**Prss1 trypsin, Mus musculus**

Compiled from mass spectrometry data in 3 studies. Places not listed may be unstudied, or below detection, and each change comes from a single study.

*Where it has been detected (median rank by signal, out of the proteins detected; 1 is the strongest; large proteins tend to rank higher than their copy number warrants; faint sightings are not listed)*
  small intestine epithelium  #1400 of 4900 (1 study)
  kidney (Mus musculus with Mouse kidney parvovirus)  #1100 of 2100 (1 study)

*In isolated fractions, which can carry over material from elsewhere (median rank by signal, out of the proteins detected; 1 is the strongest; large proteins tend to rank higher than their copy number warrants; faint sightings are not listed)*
  pancreas, soluble fraction  #44 of 4000 (1 study)